Title: NEDD4 siRNA knockdown versus control siRNA in human MDA-MB-231 breast cancer cells

NEDD4 is a HECT-type E3 ubiquitin ligase that tags substrates, including tumour suppressors such as PTEN, for degradation, and it has been linked to aggressive breast cancer. MDA-MB-231 triple-negative breast cancer cells were transfected with an siRNA against NEDD4 or a non-targeting control siRNA, and whole-cell proteomes were compared by TMT isobaric labelling. The study asks how loss of NEDD4 affects proteins tied to cancer stem cell traits.

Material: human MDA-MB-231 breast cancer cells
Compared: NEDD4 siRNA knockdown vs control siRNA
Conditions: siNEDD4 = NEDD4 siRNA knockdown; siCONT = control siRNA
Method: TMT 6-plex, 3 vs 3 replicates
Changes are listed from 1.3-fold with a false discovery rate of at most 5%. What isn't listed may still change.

Of 3077 proteins tested, 121 were higher and 83 lower in “siNEDD4” than in “siCONT”.

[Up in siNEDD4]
BCAM (Basal cell adhesion molecule): 2x; HMOX1 (Heme oxygenase 1): 1.9x; TMSB10 (Thymosin beta-10): 1.8x; ZSWIM8 (Zinc finger SWIM domain-containing protein 8): 1.8x; CLIC4 (Chloride intracellular channel protein 4): 1.8x; LRP1 (Prolow-density lipoprotein receptor-related protein 1): 1.8x; IFIT5 (Interferon-induced protein with tetratricopeptide repeats 5): 1.8x; TLN1 (Talin-1): 1.7x; PLAU (Urokinase-type plasminogen activator): 1.7x; PCM1 (Pericentriolar material 1 protein): 1.7x.
YWHAH (14-3-3 protein eta): 1.7x; LSM14A (Protein LSM14 homolog A): 1.6x; TMSB4X (Thymosin beta-4): 1.6x; GSK3B (Glycogen synthase kinase-3 beta): 1.6x; H2AC14/H2AC12/H2AJ/… (Histone H2A type 1-J): 1.6x; EPM2AIP1 (EPM2A-interacting protein 1): 1.6x; FHOD3 (FH1/FH2 domain-containing protein 3): 1.6x; KIFC1 (Kinesin-like protein KIFC1): 1.6x; CAVIN2 (Caveolae-associated protein 2): 1.6x; POLD1 (DNA polymerase delta catalytic subunit): 1.6x.
AKAP12 (A-kinase anchor protein 12): 1.6x; MRPS11 (Small ribosomal subunit protein uS11m): 1.6x; PTBP3 (Polypyrimidine tract-binding protein 3): 1.5x; S100A6 (Protein S100-A6): 1.5x; RBM7 (RNA-binding protein 7): 1.5x; RHOC (Rho-related GTP-binding protein RhoC): 1.5x; EPHB2 (Ephrin type-B receptor 2): 1.5x; LAMP2 (Lysosome-associated membrane glycoprotein 2): 1.5x; DSP (Desmoplakin): 1.5x; MMP14 (Matrix metalloproteinase-14): 1.5x.
HSPB1 (Heat shock protein beta-1): 1.5x; MICAL2 ([F-actin]-monooxygenase MICAL2): 1.5x; MT1E (Metallothionein-1E): 1.5x; MOV10 (Helicase MOV-10): 1.5x; SYAP1 (Synapse-associated protein 1): 1.5x; TGFB1I1 (Transforming growth factor beta-1-induced transcript 1 protein): 1.5x; H1-2 (Histone H1.2): 1.5x; OSBP (Oxysterol-binding protein 1): 1.5x; UBTF (Nucleolar transcription factor 1): 1.5x; MTPN (Myotrophin): 1.4x.
LGALS3 (Galectin-3): 1.4x; DNAJC13 (DnaJ homolog subfamily C member 13): 1.4x; MOGS (Mannosyl-oligosaccharide glucosidase): 1.4x; GSN (Gelsolin): 1.4x; TBC1D9B (TBC1 domain family member 9B): 1.4x; LEMD3 (Inner nuclear membrane protein Man1): 1.4x; HMGN2 (Non-histone chromosomal protein HMG-17): 1.4x; BSDC1 (BSD domain-containing protein 1): 1.4x; SYNM (Synemin): 1.4x; ATRX (Transcriptional regulator ATRX): 1.4x.
CRYBG1 (Beta/gamma crystallin domain-containing protein 1): 1.4x; GLO1 (Lactoylglutathione lyase): 1.4x; DAGLB (Diacylglycerol lipase-beta): 1.4x; DNMT1 (DNA (cytosine-5)-methyltransferase 1): 1.4x; PTK7 (Inactive tyrosine-protein kinase 7): 1.4x; KIF3A (Kinesin-like protein KIF3A): 1.4x; CASC3 (Protein CASC3): 1.4x; HMGB2 (High mobility group protein B2): 1.4x; RETREG3 (Reticulophagy regulator 3): 1.4x; MRC2 (C-type mannose receptor 2): 1.4x.
PCNT (Pericentrin): 1.4x; BASP1 (Brain acid soluble protein 1): 1.4x; ALCAM (CD166 antigen): 1.4x; TCEAL3/TCEAL6/TCEAL5 (Transcription elongation factor A protein-like 3): 1.4x; IPO11 (Importin-11): 1.4x; PDXK (Pyridoxal kinase): 1.4x; FKBP2 (Peptidyl-prolyl cis-trans isomerase FKBP2): 1.4x; RAD50 (DNA repair protein RAD50): 1.4x; SRP19 (Signal recognition particle 19 kDa protein): 1.4x; SCAF4 (SR-related and CTD-associated factor 4): 1.4x.
STMN1 (Stathmin): 1.4x; TP53RK (EKC/KEOPS complex subunit TP53RK): 1.4x; PRMT3 (Protein arginine N-methyltransferase 3): 1.4x; KIF20A (Kinesin-like protein KIF20A): 1.4x; PHLDA1 (Pleckstrin homology-like domain family A member 1): 1.4x; SUMO1 (Small ubiquitin-related modifier 1): 1.4x; RBM12B (RNA-binding protein 12B): 1.4x; CHD3 (Chromodomain-helicase-DNA-binding protein 3): 1.3x; MILR1 (Allergin-1): 1.3x; MRPL2 (Large ribosomal subunit protein uL2m): 1.3x.
PLD3 (5'-3' exonuclease PLD3): 1.3x; MCM4 (DNA replication licensing factor MCM4): 1.3x; RALA (Ras-related protein Ral-A): 1.3x; ZFYVE1 (Zinc finger FYVE domain-containing protein 1): 1.3x; PPM1F (Protein phosphatase 1F): 1.3x; SAMD9 (Sterile alpha motif domain-containing protein 9): 1.3x; SP1 (Transcription factor Sp1): 1.3x; CDKN1A (Cyclin-dependent kinase inhibitor 1): 1.3x; GALNT10 (Polypeptide N-acetylgalactosaminyltransferase 10): 1.3x; TMEM165 (Putative divalent cation/proton antiporter TMEM165): 1.3x.
CAMK2G (Calcium/calmodulin-dependent protein kinase type II subunit gamma): 1.3x; MED22 (Mediator of RNA polymerase II transcription subunit 22): 1.3x; SUN2 (SUN domain-containing protein 2): 1.3x; LUZP1 (Leucine zipper protein 1): 1.3x; CBX5 (Chromobox protein homolog 5): 1.3x; DDAH2 (Putative hydrolase DDAH2): 1.3x; PSMD9 (26S proteasome non-ATPase regulatory subunit 9): 1.3x; PDLIM4 (PDZ and LIM domain protein 4): 1.3x; TRAFD1 (TRAF-type zinc finger domain-containing protein 1): 1.3x; MT2A/MT1G/MT1M (Metallothionein-2): 1.3x.
CSNK1E (Casein kinase I isoform epsilon): 1.3x; FTL (Ferritin light chain): 1.3x; SAR1B (Small COPII coat GTPase SAR1B): 1.3x; FHOD1 (FH1/FH2 domain-containing protein 1): 1.3x; VTI1A (Vesicle transport through interaction with t-SNAREs homolog 1A): 1.3x; PDPK1/PDPK2P (3-phosphoinositide-dependent protein kinase 1): 1.3x; NR2F2 (COUP transcription factor 2): 1.3x; CHID1 (Chitinase domain-containing protein 1): 1.3x; RAB5A (Ras-related protein Rab-5A): 1.3x; ALDH9A1 (4-trimethylaminobutyraldehyde dehydrogenase): 1.3x.
B2M (Beta-2-microglobulin): 1.3x; UBE2E3 (Ubiquitin-conjugating enzyme E2 E3): 1.3x; ABHD14B (Putative protein-lysine deacylase ABHD14B): 1.3x; RAB8B (Ras-related protein Rab-8B): 1.3x; KANK2 (KN motif and ankyrin repeat domain-containing protein 2): 1.3x; TSC2 (Tuberin): 1.3x; CAPG (Macrophage-capping protein): 1.3x; MTSS2/MTSS1 (Protein MTSS 2): 1.3x; MARCKSL1 (MARCKS-related protein): 1.3x; MYO1E (Unconventional myosin-Ie): 1.3x.
BTBD10 (BTB/POZ domain-containing protein 10): 1.3x.

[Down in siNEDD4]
KMT2C (Histone-lysine N-methyltransferase 2C): 2.2x; PABPC4 (Polyadenylate-binding protein 4): 1.9x; TENM3 (Teneurin-3): 1.9x; SUMO2 (Small ubiquitin-related modifier 2): 1.8x; UBE2G2 (Ubiquitin-conjugating enzyme E2 G2): 1.8x; ATP6V1A (V-type proton ATPase catalytic subunit A): 1.8x; ANXA1 (Annexin A1): 1.8x; TUBB2A/TUBB2B (Tubulin beta-2A chain): 1.8x; HMGN1 (Non-histone chromosomal protein HMG-14): 1.8x; TMEM33 (Transmembrane protein 33): 1.8x; GNPNAT1 (Glucosamine 6-phosphate N-acetyltransferase): 1.7x; CDV3 (Protein CDV3 homolog): 1.7x; CHCHD3 (MICOS complex subunit MIC19): 1.6x; RBM15 (RNA-binding protein 15): 1.6x; SNX9 (Sorting nexin-9): 1.6x; NHLRC2 (NHL repeat-containing protein 2): 1.6x; RPL27A (Large ribosomal subunit protein uL15): 1.5x; PGRMC1 (Membrane-associated progesterone receptor component 1): 1.5x; SRPRA (Signal recognition particle receptor subunit alpha): 1.5x.
MARCKS (Myristoylated alanine-rich C-kinase substrate): 1.5x; DHX8 (ATP-dependent RNA helicase DHX8): 1.5x; CCT3 (T-complex protein 1 subunit gamma): 1.5x; ATP6V1G1/ATP6V1G2 (V-type proton ATPase subunit G 1): 1.5x; SAMM50 (Sorting and assembly machinery component 50 homolog): 1.5x; IL1A (Interleukin-1 alpha): 1.5x; MICOS10 (MICOS complex subunit MIC10): 1.4x; CCT6A (T-complex protein 1 subunit zeta): 1.4x; SQSTM1 (Sequestosome-1): 1.4x; CNN2 (Calponin-2): 1.4x; IMMT (MICOS complex subunit MIC60): 1.4x; RTRAF (RNA transcription, translation and transport factor protein): 1.4x; EIF1/EIF1B (Eukaryotic translation initiation factor 1): 1.4x; CSNK2B (Casein kinase II subunit beta): 1.4x; TOMM7 (Mitochondrial import receptor subunit TOM7 homolog): 1.4x; TFRC (Transferrin receptor protein 1): 1.4x; SH3KBP1 (SH3 domain-containing kinase-binding protein 1): 1.4x; EIF4A1 (Eukaryotic initiation factor 4A-I): 1.4x; GTF2A1 (Transcription initiation factor IIA subunit 1): 1.4x.
OCIAD1 (OCIA domain-containing protein 1): 1.4x; TMX1 (Thioredoxin-related transmembrane protein 1): 1.4x; CANX (Calnexin): 1.4x; SERPINB2 (Plasminogen activator inhibitor 2): 1.4x; TMCO1 (Calcium load-activated calcium channel): 1.4x; NUP58 (Nucleoporin p58/p45): 1.4x; PSMA7 (Proteasome subunit alpha type-7): 1.4x; G3BP1 (Ras GTPase-activating protein-binding protein 1): 1.4x; BCL10 (B-cell lymphoma/leukemia 10): 1.4x; PDCD6IP (Programmed cell death 6-interacting protein): 1.4x; MICOS13 (MICOS complex subunit MIC13): 1.4x; SPAG1 (Sperm-associated antigen 1): 1.4x; TCP1 (T-complex protein 1 subunit alpha): 1.4x; ATP6V1B2 (V-type proton ATPase subunit B, brain isoform): 1.4x; HNRNPLL (Heterogeneous nuclear ribonucleoprotein L-like): 1.3x; HEATR6 (HEAT repeat-containing protein 6): 1.3x; FERMT2 (Fermitin family homolog 2): 1.3x; RPL32 (Large ribosomal subunit protein eL32): 1.3x; TRA2A (Transformer-2 protein homolog alpha): 1.3x.
RRM1 (Ribonucleoside-diphosphate reductase large subunit): 1.3x; TPT1 (Translationally-controlled tumor protein): 1.3x; H4C1 (Histone H4): 1.3x; TM9SF4 (Transmembrane 9 superfamily member 4): 1.3x; CHORDC1 (Cysteine and histidine-rich domain-containing protein 1): 1.3x; PATL1 (Protein PAT1 homolog 1): 1.3x; SAMHD1 (Deoxynucleoside triphosphate triphosphohydrolase SAMHD1): 1.3x; PAICS (Bifunctional phosphoribosylaminoimidazole carboxylase/phosphoribosylaminoimidazole succinocarboxamide synthetase): 1.3x; UBE2C (Ubiquitin-conjugating enzyme E2 C): 1.3x; ATG3 (Ubiquitin-like-conjugating enzyme ATG3): 1.3x; GMPPA (Mannose-1-phosphate guanylyltransferase regulatory subunit alpha): 1.3x; RPL23 (Large ribosomal subunit protein uL14): 1.3x; NOL7 (U3 small nucleolar RNA-associated protein NOL7): 1.3x; ATP6V1E1 (V-type proton ATPase subunit E 1): 1.3x; ELL (RNA polymerase II elongation factor ELL): 1.3x; IMPDH2 (Inosine-5'-monophosphate dehydrogenase 2): 1.3x; HNRNPA1/HNRNPA1L2 (Heterogeneous nuclear ribonucleoprotein A1): 1.3x; GLS (Glutaminase kidney isoform, mitochondrial): 1.3x; F3 (Tissue factor): 1.3x.
ZFP36L1 (mRNA decay activator protein ZFP36L1): 1.3x; NT5E (5'-nucleotidase): 1.3x; MRPS31 (Small ribosomal subunit protein mS31): 1.3x; UBE2I (SUMO-conjugating enzyme UBC9): 1.3x; DDX21 (Nucleolar RNA helicase 2): 1.3x; RPL36 (Large ribosomal subunit protein eL36): 1.3x; FMR1 (Fragile X messenger ribonucleoprotein 1): 1.3x.

Proteins higher after knockdown include GSK3B, AKAP12 and EPHB2, which are catalogued tumour suppressors, while SQSTM1 and several V-ATPase, chaperonin (CCT) and mitochondrial MICOS subunits are lower. NEDD4 itself falls only modestly here, far less than immunoblotting suggests, probably in part because isobaric tags compress ratios; fold changes are therefore likely underestimates. A single siRNA sequence was used, so some changes may reflect off-target effects.